## Cwf19l2 (CWF19-like protein 2) in Mus musculus

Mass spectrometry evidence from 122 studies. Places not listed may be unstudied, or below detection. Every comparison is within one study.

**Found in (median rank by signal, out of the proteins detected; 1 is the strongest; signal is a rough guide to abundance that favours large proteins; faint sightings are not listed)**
• saliva; #200 of 2700 (1 study)
• round spermatids; #1900 of 7000 (1 study)
• LM3 cells; #2000 of 5800 (1 study)
• B cells; #2200 of 6000 (3 studies, 1500 to 3500)
• Th17 cells; #2300 of 6000 (1 study)
• BV-2 cells; #2400 of 6100 (2 studies, 1100 to 3800)
• testis; #2300 of 5200 (3 studies, 1400 to 2800)
• naive CD4+ T cells; #2100 of 4200 (2 studies, 1400 to 2800)
• lymph node T cells; #2700 of 7000 (1 study)
• striatum; #3200 of 7800 (1 study)
• induced regulatory T cells; #2300 of 3800 (1 study)
• E0771 cells; #2900 of 6000 (1 study)
• colon epithelial cells; #3200 of 7300 (2 studies, 3000 to 3400)
• spleen; #3400 of 8300 (5 studies, 3000 to 5000)
• intestinal epithelial cells; #3200 of 7300 (1 study)
• T cells; #3000 of 6100 (1 study)
• naive CD8+ T cells; #2600 of 4700 (2 studies, 2100 to 3100)
• embryonic stem cells; #2700 of 5100 (20 studies, middle half 2500 to 3200)
• Th2 cells; #3300 of 7200 (2 studies, 2700 to 3800)
• CD4+ T cells; #3300 of 7100 (5 studies, 2500 to 4200)
• posterior presomitic mesoderm; #3400 of 7400 (1 study)
• mini-oocytes; #3200 of 6000 (1 study)
• anterior presomitic mesoderm; #3500 of 7500 (1 study)
• blood progenitor cells; #3700 of 8300 (1 study)
• spleen B cells; #3200 of 5900 (2 studies, 2600 to 3700)
• ovary; #3700 of 7900 (1 study)
• activated CD4+ T cells; #2800 of 4600 (2 studies, 2400 to 3200)
• somites; #3600 of 7500 (1 study)
• tenocytes; #3400 of 6200 (1 study)
• CD8+ T cells; #3700 of 7400 (6 studies, 1200 to 5300)
• pluripotent stem cells; #3600 of 7000 (1 study)
• gastruloids; #3100 of 5000 (1 study)
• lung; #3800 of 7400 (2 studies, 3600 to 4000)
• activated B cells; #3900 of 7800 (2 studies, 3500 to 4400)
• B16-F10 cells; #3800 of 7400 (1 study)
• colon epithelium (Mus musculus with Citrobacter rodentium); #3600 of 6300 (1 study)
• spermatogonia; #3900 of 7300 (1 study)
• natural killer cells; #3100 of 4600 (1 study)
• ML-1 cells; #3900 of 7100 (1 study)
• mIMCD3 cells; #3400 of 5500 (1 study)
• microglia; #3900 of 7000 (5 studies, 3500 to 4100)
• CGR8 cells; #3600 of 6000 (1 study)
• immortalized bone marrow-derived macrophages; #3400 of 5100 (1 study)
• embryo; #3600 of 5700 (1 study)
• Ba/F3 cells; #3400 of 4900 (1 study)
• head; #3700 of 5800 (1 study)
• spermatocytes; #4000 of 7000 (1 study)
• spinal cord macrophages; #4500 of 8400 (1 study)
• neural retina; #3600 of 5300 (1 study)
• AML cells; #3800 of 5600 (1 study)
• glomeruli; #5100 of 9700 (1 study)
• thymus; #4600 of 8000 (1 study)
• embryonic fibroblasts; #4700 of 8000 (4 studies, 3900 to 5400)
• retina; #4600 of 7500 (2 studies)
• MH22a cells; #4300 of 6300 (1 study)
• liver; #4700 of 7200 (12 studies, middle half 3800 to 5000)
• hepatoma cells; #5500 of 8600 (1 study)
• large intestine; #5100 of 7300 (1 study)
• fibroblasts; #5300 of 7900 (1 study)
• IMG microglial cells; #5600 of 8300 (1 study)
• kidney; #7300 of 11000 (1 study)

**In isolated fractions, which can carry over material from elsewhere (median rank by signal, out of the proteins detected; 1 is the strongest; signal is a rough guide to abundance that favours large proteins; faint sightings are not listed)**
• embryonic stem cells, chromatin; #770 of 3500 (4 studies, 200 to 920)
• embryonic stem cells, mitotic chromosomes; #750 of 3100 (1 study)
• early differentiated embryonic stem cells, chromatin; #1000 of 4200 (1 study)
• epiblast stem cells, chromatin; #1200 of 4000 (1 study)
• embryonic stem cells, nucleus; #1800 of 6700 (1 study)

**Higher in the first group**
• CYLD-deficient vs wild-type, day 4 of reprogramming [mouse embryonic fibroblasts and early iPSC colonies during reprogramming with Yamanaka factors]: 1.5x (n=3)
• day 3 vs day 0 of reprogramming, CYLD-deficient [mouse embryonic fibroblasts and early iPSC colonies during reprogramming with Yamanaka factors]: 1.8x (n=3)
• CCDC134 knockout vs control sgRen [Hoxb8-immortalized myeloid progenitors from C57BL/6 mice differentiated into macrophages in culture]: 1.5x (n=4)
• wild-type Citrobacter rodentium infection vs uninfected [intestinal epithelial cells isolated from the colon of mice]: 1.5x (n=2)
• Ndufs4 knockout vs non-targeting control [allograft tumors of mouse melanoma cells grown in C57BL/6 mice]: 1.3x (n=4)
• zygotene vs leptotene spermatocytes [sorted male germ cells from mouse testis]: 1.5x (n=3)
• early pachytene vs zygotene spermatocytes [sorted male germ cells from mouse testis]: 2.5x (n=3)

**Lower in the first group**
• Compound 27 Elovl1 inhibitor (5 days) vs vehicle [cytoplasmic fraction of bone marrow cells from INR leukemic mice co-cultured with bone marrow endothelial cells]: 1.6x (n=3)
• C26 tumour-bearing cachexia vs PBS control, both vehicle-treated [liver of adult male CD2F1 mice]: 2.3x (n=4)
• IgE and IL-4 vs untreated [cultured primary mouse mast cells]: 1.8x (n=4)
• IgE, IL-4 and IL-33 vs untreated [cultured primary mouse mast cells]: 1.9x (n=4)
• Mov10l1 conditional knockout vs littermate control [testes of adult mice]: 5.5x (n=5)

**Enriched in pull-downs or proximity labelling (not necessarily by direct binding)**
• astrocyte TurboID pull-down vs tdTomato control pull-down, both LPS-injected [streptavidin pull-downs of biotinylated proteins from cortex of adult mice with astrocyte-specific AAV expression]: 6.9x (n=3)
• HA-IKZF1 wild-type pull-down vs control cells pull-down [anti-HA pull-downs from mouse B3 pre-B cells]: 24x (n=3)
• anti-RBM5 mouse antibody pull-down vs no-antibody control, R6/2 model [brain tissue of wild-type and R6/2 Huntington's disease model mice, co-immunoprecipitation]: quantified only in HD RBM5 mouse Ab (n=4)
• Klf2 pull-down vs control pull-down [nuclear extracts of mouse embryonic stem cells incubated with beads]: quantified only in Klf2 pull-down (n=2, technical repeats)
• RACK2 pull-down vs beads without RACK2, both with 10 uM KIKIC peptide [pull-downs with avidin beads from mouse liver lysate]: 2.3x (n=2)
• MCM2-TurboID pull-down vs control [streptavidin pull-downs of biotinylated proteins from S-phase synchronized mouse NIH3T3 cells]: quantified only in MCM2 (n=2)
• POLE3-TurboID pull-down vs control [streptavidin pull-downs of biotinylated proteins from S-phase synchronized mouse NIH3T3 cells]: quantified only in POLE3 (n=2)
• Biotin-pd7SK pull-down vs scrambled Biotin-scr control [streptavidin pull-downs with biotinylated RNA oligonucleotides from lysate of mouse NSC-34 cells]: 4.7x (n=3)
• Anxa1-Cre APEX2 pull-down vs Cre-negative control, Lrrk2 G2019S vehicle [streptavidin pull-downs of APEX2-biotinylated proteins from the substantia nigra pars compacta of adult mice with Anxa1-Cre-targeted dopamine neurons]: 82x (n=3)
• Flag-EZH1 pull-down vs untagged control [anti-FLAG pull-downs from testis nuclear extracts of adult mice]: 2.1x (n=3)